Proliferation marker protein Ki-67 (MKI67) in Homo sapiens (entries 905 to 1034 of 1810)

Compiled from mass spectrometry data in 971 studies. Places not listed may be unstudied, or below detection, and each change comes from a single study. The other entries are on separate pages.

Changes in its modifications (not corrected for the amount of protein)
K1731 acetylation (P46013): human HAP1 cells; MS-275 (3 µM, 24 h) vs untreated: 1.4-fold higher (n=3)
K2886 acetylation (P46013): human HAP1 cells; MS-275 (3 µM, 24 h) vs untreated: 1.6-fold higher (n=3)
K3243 acetylation (P46013): human HAP1 cells; MS-275 (3 µM, 24 h) vs untreated: 1.5-fold higher (n=3)
S1048 phosphorylation (P46013): human pancreatic ductal adenocarcinoma cells; copanlisib (24 h) vs vehicle control (24 h): 2.2-fold lower (n=3)
S1048 phosphorylation (P46013): human pancreatic ductal adenocarcinoma cells; copanlisib plus subasumstat (24 h) vs vehicle control (24 h): 2.5-fold lower (n=3)
S1071 phosphorylation (P46013): human BL-2 Burkitt lymphoma cells; 30 min anti-IgM stimulation vs unstimulated, both with DMSO solvent: 2.2-fold lower (n=2)
S1071 phosphorylation (P46013): FACS-sorted erythroid cells from in vitro differentiation of human CD34+ hematopoietic stem and progenitor cells; orthochromatic stage vs polychromatophilic stage: 2-fold lower (n=4)
S1071 phosphorylation (P46013): human MM.1S multiple myeloma cells; 18 nM carfilzomib (24 h) vs DMSO: 5-fold lower (n=3)
S1071 phosphorylation (P46013): human PANC-1 pancreatic carcinoma cells; vvDD-IL2 vaccinia virus infection vs mock: 1.5-fold lower (n=4)
S1071 phosphorylation (P46013): human pluripotent stem cells differentiating into cerebral organoids; 4 days vs 0 min of differentiation: 1.7-fold lower (n=4)
S1071 phosphorylation (P46013): human pluripotent stem cells differentiating into cerebral organoids; 8 days vs 0 min of differentiation: 2.1-fold lower (n=4)
S1071 phosphorylation (P46013): human U251 glioblastoma cells; 10 µM ALGERNON (72 h) vs untreated: 2.1-fold higher (n=4)
S108 phosphorylation (P46013): human BL-2 Burkitt lymphoma cells; 30 min anti-IgM stimulation vs unstimulated, both with DMSO solvent: 3.6-fold lower (n=2)
S108 phosphorylation (P46013): human MIA PaCa-2 pancreatic cancer cells; MRTX1257 (24 h) vs DMSO: 1.7-fold lower (n=4)
S108 phosphorylation (P46013): human RPE1 epithelial cells; DYRK1B-SFB overexpression (doxycycline, 36 h) vs DYRK1B control line: 1.3-fold lower (n=2)
S108 phosphorylation (P46013): human SW837 colorectal cancer cells; MRTX1257 (72 h) vs DMSO: 2.8-fold lower (n=4)
S1098 phosphorylation (P46013): human MIA PaCa-2 pancreatic cancer cells; MRTX1257 (24 h) vs DMSO: 3.3-fold higher (n=4)
S1098 phosphorylation (P46013): human pancreatic ductal adenocarcinoma cells; copanlisib (24 h) vs vehicle control (24 h): 2-fold lower (n=3)
S1098 phosphorylation (P46013): human pancreatic ductal adenocarcinoma cells; copanlisib plus subasumstat (24 h) vs vehicle control (24 h): 1.9-fold lower (n=3)
S1098 phosphorylation (P46013): human retinal pigment epithelial cells; USP7 inhibitor (2 h) vs untreated: 1.4-fold higher (n=3)
S1098 phosphorylation (P46013): human retinal pigment epithelial cells; okadaic acid vs untreated: 1.8-fold higher (n=3)
S1098 phosphorylation (P46013): human SW-480 colorectal adenocarcinoma cells; LB-100 (4 µM, 12 h) vs untreated: 1.5-fold higher (n=4)
S1098 phosphorylation (P46013): human U937 cells (control clones); TNF (3 h) vs DMSO vehicle: 3.6-fold higher (n=7)
S1098 phosphorylation (P46013): human U937 cells (control clones); TNF plus Smac mimetic plus IDN-6556 vs TNF plus Smac mimetic (3 h): 4.2-fold lower (n=7)
S1115 phosphorylation (P46013): human RPE-1 retinal pigment epithelial cells; DYRK1A(WT)-SFB overexpression vs parental: 3.5-fold lower (n=4)
S1115 phosphorylation (P46013): human RPE-1 retinal pigment epithelial cells; kinase-dead DYRK1A(K188R)-SFB vs wild-type DYRK1A-SFB overexpression: 4.6-fold higher (n=4)
S1118 phosphorylation (P46013): human A549 cells; HBSS starvation (1 h) vs fed DMEM: 1.6-fold lower (n=6)
S1118 phosphorylation (P46013): human retinal pigment epithelial cells; okadaic acid vs untreated: 3.5-fold higher (n=3)
S1118 phosphorylation (P46013): human RPE-1 retinal pigment epithelial cells; DYRK1A(WT)-SFB overexpression vs parental: 4.7-fold lower (n=4)
S1118 phosphorylation (P46013): human RPE-1 retinal pigment epithelial cells; kinase-dead DYRK1A(K188R)-SFB vs wild-type DYRK1A-SFB overexpression: 4.5-fold higher (n=4)
S1131 phosphorylation (P46013): human BL-2 Burkitt lymphoma cells; 30 min anti-IgM stimulation vs unstimulated, both with DMSO solvent: 1.5-fold higher (n=2)
S1131 phosphorylation (P46013): human DLD-1 cells; 10% serum (10 min) vs untreated: 1.5-fold higher (n=4)
S1131 phosphorylation (P46013): human Jurkat T cells; activation for 15 min vs unstimulated: 2.9-fold higher (n=3)
S1131 phosphorylation (P46013): human Jurkat T cells; activation for 6 h vs unstimulated: 3.4-fold higher (n=3)
S1131 phosphorylation (P46013): human Jurkat T cells; activation for 18 h vs unstimulated: 2.3-fold higher (n=3)
S1131 phosphorylation (P46013): human OVCAR5 ovarian cancer cells; cisplatin for 24 h vs untreated, V5-CT45 cells: 2.2-fold higher (n=4)
S1131 phosphorylation (P46013): human retinal pigment epithelial cells; USP7 inhibitor (2 h) vs untreated: 1.5-fold lower (n=3)
S1131 phosphorylation (P46013): human retinal pigment epithelial cells; USP7 inhibitor (4 h) vs untreated: 1.6-fold lower (n=2)
S1131 phosphorylation (P46013): human RPE1 epithelial cells; DYRK1B-SFB overexpression (doxycycline, 36 h) vs DYRK1B control line: 1.6-fold lower (n=2)
S1131 phosphorylation (P46013): human SH-SY5Y neuroblastoma cells stably expressing TrkB; trametinib pretreatment vs no inhibitor, both stimulated with BDNF for 45 min: 2.3-fold lower (n=3)
S1131 phosphorylation (P46013): human SH-SY5Y neuroblastoma cells stably expressing TrkB; trametinib plus gefitinib pretreatment vs no inhibitor, both stimulated with BDNF for 45 min: 2.9-fold lower (n=3)
S1131 phosphorylation (P46013): human pluripotent stem cells differentiating into cerebral organoids; 4 days vs 0 min of differentiation: 1.4-fold lower (n=4)
S1131 phosphorylation (P46013): human pluripotent stem cells differentiating into cerebral organoids; 8 days vs 0 min of differentiation: 1.5-fold lower (n=4)
S1131 phosphorylation (P46013): human SW837 colorectal cancer cells; MRTX1257 (72 h) vs DMSO: 1.7-fold lower (n=4)
S1142 phosphorylation (P46013): human PANC-1 pancreatic carcinoma cells; vvDD-IL2 vaccinia virus infection vs mock: 1.4-fold lower (n=4)
S1169 phosphorylation (P46013): human RPE-1 retinal pigment epithelial cells; DYRK1A(WT)-SFB overexpression vs parental: 3.5-fold lower (n=4)
S1169 phosphorylation (P46013): human RPE-1 retinal pigment epithelial cells; kinase-dead DYRK1A(K188R)-SFB vs wild-type DYRK1A-SFB overexpression: 3.5-fold higher (n=4)
S1207 phosphorylation (P46013): human A549 cells; HBSS starvation (1 h) vs fed DMEM: 3.4-fold lower (n=6)
S1207 phosphorylation (P46013): human BL-2 Burkitt lymphoma cells; 30 min anti-IgM stimulation vs unstimulated, both with DMSO solvent: 3.1-fold lower (n=2)
S1207 phosphorylation (P46013): human HCT116 cells; Salmonella infection (30 min) vs uninfected: 2.8-fold lower (n=3)
S1207 phosphorylation (P46013): human HCT116 cells; Salmonella infection (2 h) vs uninfected: 3.8-fold lower (n=3)
S1207 phosphorylation (P46013): human Jurkat T cells; activation for 15 min vs unstimulated: 1.6-fold lower (n=3)
S1207 phosphorylation (P46013): human PANC-1 pancreatic carcinoma cells; vvDD-IL2 vaccinia virus infection vs mock: 1.6-fold lower (n=4)
S1207 phosphorylation (P46013): human RPE1 epithelial cells; DYRK1B-SFB overexpression (doxycycline, 36 h) vs DYRK1B control line: 1.5-fold lower (n=2)
S1207 phosphorylation (P46013): human SW-480 colorectal adenocarcinoma cells; LB-100 (4 µM, 12 h) vs untreated: 2.7-fold higher (n=4)
S1207 phosphorylation (P46013): human SW837 colorectal cancer cells; MRTX1257 (24 h) vs DMSO: 1.3-fold lower (n=4)
S1207 phosphorylation (P46013): human U251 glioblastoma cells; 10 µM ALGERNON (72 h) vs untreated: 2-fold higher (n=4)
S125 phosphorylation (P46013): FACS-sorted erythroid cells from in vitro differentiation of human CD34+ hematopoietic stem and progenitor cells; orthochromatic stage vs polychromatophilic stage: 5.4-fold higher (n=4)
S125 phosphorylation (P46013): human HaCaT cells; 10% serum (10 min) vs untreated: 3-fold higher (n=4)
S125 phosphorylation (P46013): human PANC-1 pancreatic carcinoma cells; vvDD-IL2 vaccinia virus infection vs mock: 1.5-fold lower (n=4)
S125 phosphorylation (P46013): human RPE1 epithelial cells; DYRK1B-SFB overexpression (doxycycline, 36 h) vs DYRK1B control line: 2.4-fold lower (n=2)
S1253 phosphorylation (P46013): human RPE1 epithelial cells; DYRK1B-SFB overexpression (doxycycline, 36 h) vs DYRK1B control line: 3.2-fold lower (n=2)
S1253 phosphorylation (P46013): human RPE-1 retinal pigment epithelial cells; DYRK1A(WT)-SFB overexpression vs parental: 2.9-fold lower (n=4)
S1253 phosphorylation (P46013): human RPE-1 retinal pigment epithelial cells; kinase-dead DYRK1A(K188R)-SFB vs wild-type DYRK1A-SFB overexpression: 2.4-fold higher (n=4)
S1253 phosphorylation (P46013): human U251 glioblastoma cells; 10 µM ALGERNON (72 h) vs untreated: 1.8-fold higher (n=4)
S1256 phosphorylation (P46013): human RPE1 epithelial cells; DYRK1B-SFB overexpression (doxycycline, 36 h) vs DYRK1B control line: 5.6-fold lower (n=2)
S1256 phosphorylation (P46013): human RPE-1 retinal pigment epithelial cells; DYRK1A(WT)-SFB overexpression vs parental: 4.2-fold lower (n=4)
S1256 phosphorylation (P46013): human RPE-1 retinal pigment epithelial cells; kinase-dead DYRK1A(K188R)-SFB vs wild-type DYRK1A-SFB overexpression: 3.1-fold higher (n=4)
S1264 phosphorylation (P46013): human U251 glioblastoma cells; 10 µM ALGERNON (72 h) vs untreated: 1.9-fold higher (n=4)
S127 phosphorylation (P46013): human RPE1 epithelial cells; DYRK1B-SFB overexpression (doxycycline, 36 h) vs DYRK1B control line: 2.4-fold lower (n=2)
S127 phosphorylation (P46013): human RPE-1 retinal pigment epithelial cells; DYRK1A(WT)-SFB overexpression vs parental: 3.2-fold lower (n=4)
S127 phosphorylation (P46013): human RPE-1 retinal pigment epithelial cells; kinase-dead DYRK1A(K188R)-SFB vs wild-type DYRK1A-SFB overexpression: 5.1-fold higher (n=4)
S127 phosphorylation (P46013): human SW837 colorectal cancer cells; MRTX1257 (24 h) vs DMSO: 1.4-fold lower (n=4)
S128 phosphorylation (P46013): human 59M ovarian cancer cells; CT45 siRNA vs control siRNA, untreated: 1.8-fold higher (n=4)
S128 phosphorylation (P46013): human HaCaT cells; 10% serum (10 min) vs untreated: 2.9-fold higher (n=4)
S128 phosphorylation (P46013): human PANC-1 pancreatic carcinoma cells; vvDD-IL2 vaccinia virus infection vs mock: 1.5-fold lower (n=4)
S128 phosphorylation (P46013): human RPE1 epithelial cells; DYRK1B-SFB overexpression (doxycycline, 36 h) vs DYRK1B control line: 1.8-fold lower (n=2)
S1291 phosphorylation (P46013): human A549 cells; HBSS starvation (1 h) vs fed DMEM: 2.7-fold lower (n=6)
S1291 phosphorylation (P46013): human BL-2 Burkitt lymphoma cells; 30 min anti-IgM stimulation vs unstimulated, both with DMSO solvent: 5.4-fold lower (n=2)
S1291 phosphorylation (P46013): FACS-sorted erythroid cells from in vitro differentiation of human CD34+ hematopoietic stem and progenitor cells; orthochromatic stage vs polychromatophilic stage: 6.5-fold lower (n=4)
S1291 phosphorylation (P46013): human PANC-1 pancreatic carcinoma cells; vvDD-IL2 vaccinia virus infection vs mock: 1.7-fold lower (n=4)
S1291 phosphorylation (P46013): human pancreatic ductal adenocarcinoma cells; copanlisib plus subasumstat (24 h) vs vehicle control (24 h): 2-fold lower (n=3)
S1291 phosphorylation (P46013): human U251 glioblastoma cells; 10 µM ALGERNON (72 h) vs untreated: 1.9-fold higher (n=4)
S130 phosphorylation (P46013): human ACHN kidney cancer cells with RICTOR shRNA vs human ACHN kidney cancer cells with scrambled shRNA; RICTOR shRNA vs scrambled shRNA, both not irradiated: 2.8-fold higher (n=4)
S130 phosphorylation (P46013): human retinal pigment epithelial cells; USP7 inhibitor (2 h) vs untreated: 1.3-fold higher (n=3)
S130 phosphorylation (P46013): human retinal pigment epithelial cells; USP7 inhibitor (4 h) vs untreated: 1.4-fold higher (n=2)
S130 phosphorylation (P46013): human retinal pigment epithelial cells; okadaic acid vs untreated: 1.4-fold higher (n=3)
S1302 phosphorylation (P46013): human DLD-1 cells; 10% serum (10 min) vs untreated: 24-fold higher (n=4)
S131 phosphorylation (P46013): human retinal pigment epithelial cells; USP7 inhibitor (2 h) vs untreated: 1.5-fold higher (n=3)
S131 phosphorylation (P46013): human retinal pigment epithelial cells; USP7 inhibitor (4 h) vs untreated: 1.5-fold higher (n=2)
S131 phosphorylation (P46013): human SW-480 colorectal adenocarcinoma cells; LB-100 (4 µM, 12 h) vs untreated: 3-fold higher (n=4)
S1329 phosphorylation (P46013): human A549 cells; HBSS starvation (1 h) vs fed DMEM: 2.7-fold lower (n=6)
S1329 phosphorylation (P46013): human BL-2 Burkitt lymphoma cells; 30 min anti-IgM stimulation vs unstimulated, both with DMSO solvent: 3.4-fold lower (n=2)
S1329 phosphorylation (P46013): human cardiac myocytes (HCM) in culture; 10% serum (10 min) vs untreated: 2.5-fold lower (n=4)
S1329 phosphorylation (P46013): human HCT116 cells; Salmonella infection (30 min) vs uninfected: 2.7-fold lower (n=3)
S1329 phosphorylation (P46013): human HCT116 cells; Salmonella infection (2 h) vs uninfected: 4.5-fold lower (n=3)
S1329 phosphorylation (P46013): human MIA PaCa-2 pancreatic cancer cells; MRTX1257 (24 h) vs DMSO: 1.8-fold lower (n=4)
S1329 phosphorylation (P46013): human PANC-1 pancreatic carcinoma cells; vvDD-IL2 vaccinia virus infection vs mock: 2.1-fold lower (n=4)
S1329 phosphorylation (P46013): human RPE1 epithelial cells; DYRK1B-SFB overexpression (doxycycline, 36 h) vs DYRK1B control line: 1.5-fold higher (n=2)
S1329 phosphorylation (P46013): human RPE-1 retinal pigment epithelial cells; DYRK1A(WT)-SFB overexpression vs parental: 3-fold lower (n=4)
S1329 phosphorylation (P46013): human RPE-1 retinal pigment epithelial cells; kinase-dead DYRK1A(K188R)-SFB vs wild-type DYRK1A-SFB overexpression: 3.3-fold higher (n=4)
S1329 phosphorylation (P46013): human pluripotent stem cells differentiating into cerebral organoids; 4 days vs 0 min of differentiation: 1.5-fold lower (n=4)
S1329 phosphorylation (P46013): human pluripotent stem cells differentiating into cerebral organoids; 8 days vs 0 min of differentiation: 1.7-fold lower (n=4)
S1329 phosphorylation (P46013): human SW-480 colorectal adenocarcinoma cells; LB-100 (4 µM, 12 h) vs untreated: 4.2-fold higher (n=4)
S1329 phosphorylation (P46013): human U251 glioblastoma cells; 10 µM ALGERNON (72 h) vs untreated: 2.4-fold higher (n=4)
S1375 phosphorylation (P46013): human pluripotent stem cells differentiating into cerebral organoids; 4 days vs 0 min of differentiation: 1.5-fold lower (n=4)
S1375 phosphorylation (P46013): human pluripotent stem cells differentiating into cerebral organoids; 8 days vs 0 min of differentiation: 1.5-fold lower (n=4)
S1376 phosphorylation (P46013): human retinal pigment epithelial cells; USP7 inhibitor (2 h) vs untreated: 1.6-fold lower (n=3)
S1376 phosphorylation (P46013): human retinal pigment epithelial cells; USP7 inhibitor (4 h) vs untreated: 1.6-fold lower (n=2)
S1376 phosphorylation (P46013): human retinal pigment epithelial cells; okadaic acid vs untreated: 1.5-fold lower (n=3)
S1376 phosphorylation (P46013): human RPE1 epithelial cells; DYRK1B-SFB overexpression (doxycycline, 36 h) vs DYRK1B control line: 1.5-fold lower (n=2)
S1376 phosphorylation (P46013): human RPE-1 retinal pigment epithelial cells; DYRK1A(WT)-SFB overexpression vs parental: 4-fold lower (n=4)
S1376 phosphorylation (P46013): human RPE-1 retinal pigment epithelial cells; kinase-dead DYRK1A(K188R)-SFB vs wild-type DYRK1A-SFB overexpression: 3.3-fold higher (n=4)
S1376 phosphorylation (P46013): human pluripotent stem cells differentiating into cerebral organoids; 1 day vs 0 min of differentiation: 1.7-fold lower (n=4)
S1376 phosphorylation (P46013): human pluripotent stem cells differentiating into cerebral organoids; 4 days vs 0 min of differentiation: 2.5-fold lower (n=4)
S1376 phosphorylation (P46013): human pluripotent stem cells differentiating into cerebral organoids; 8 days vs 0 min of differentiation: 2.5-fold lower (n=4)
S1376 phosphorylation (P46013): human SW-480 colorectal adenocarcinoma cells; LB-100 (4 µM, 12 h) vs untreated: 1.7-fold lower (n=4)
S1376 phosphorylation (P46013): human U251 glioblastoma cells; 10 µM ALGERNON (72 h) vs untreated: 1.6-fold higher (n=4)
S1405 phosphorylation (P46013): human A549 cells; HBSS starvation (1 h) vs fed DMEM: 3.6-fold lower (n=6)
S1405 phosphorylation (P46013): human BL-2 Burkitt lymphoma cells; 30 min anti-IgM stimulation vs unstimulated, both with DMSO solvent: 3.6-fold lower (n=2)
S1414 phosphorylation (P46013): human pancreatic ductal adenocarcinoma cells; copanlisib plus subasumstat (24 h) vs vehicle control (24 h): 2.4-fold lower (n=3)
S1451 phosphorylation (P46013): human cardiac myocytes (HCM) in culture; 10% serum (10 min) vs untreated: 4.6-fold higher (n=4)
S1496 phosphorylation (P46013): human BL-2 Burkitt lymphoma cells; 30 min anti-IgM stimulation vs unstimulated, both with DMSO solvent: 2.2-fold lower (n=2)
S1546 phosphorylation (P46013): human BL-2 Burkitt lymphoma cells; 30 min anti-IgM stimulation vs unstimulated, both with DMSO solvent: 2.2-fold lower (n=2)
S1546 phosphorylation (P46013): human OVCAR5 ovarian cancer cells; cisplatin for 24 h vs untreated, V5-CT45 cells: 13-fold lower (n=4)
S1546 phosphorylation (P46013): human pancreatic ductal adenocarcinoma cells; copanlisib (24 h) vs vehicle control (24 h): 2-fold lower (n=3)
S1546 phosphorylation (P46013): human pancreatic ductal adenocarcinoma cells; copanlisib plus subasumstat (24 h) vs vehicle control (24 h): 2.2-fold lower (n=3)
S1546 phosphorylation (P46013): human SW-480 colorectal adenocarcinoma cells; LB-100 (4 µM, 12 h) vs untreated: 5-fold higher (n=4)
S1571 phosphorylation (P46013): human cardiac myocytes (HCM) in culture; 10% serum (10 min) vs untreated: 2.6-fold lower (n=4)
S1617 phosphorylation (P46013): human pancreatic ductal adenocarcinoma cells; copanlisib plus subasumstat (24 h) vs vehicle control (24 h): 2.3-fold lower (n=3)